== EGK_09046 Metalloproteinase inhibitor 2 in Macaca mulatta ==

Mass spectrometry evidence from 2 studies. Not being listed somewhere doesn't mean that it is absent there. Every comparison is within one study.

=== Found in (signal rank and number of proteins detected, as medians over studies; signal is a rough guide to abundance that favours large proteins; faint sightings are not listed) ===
pituitary gland; #520 of 7200 (1 study)
aqueous humor; #95 of 170 (1 study)
skin of back; #2300 of 5300 (1 study)
uterus; #2600 of 4800 (1 study)
adrenal gland; #4600 of 7100 (1 study)

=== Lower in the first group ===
rejection ongoing vs surviving non-rejected graft [aqueous humor of rhesus macaques with porcine corneal xenografts]: 2-fold (n=5)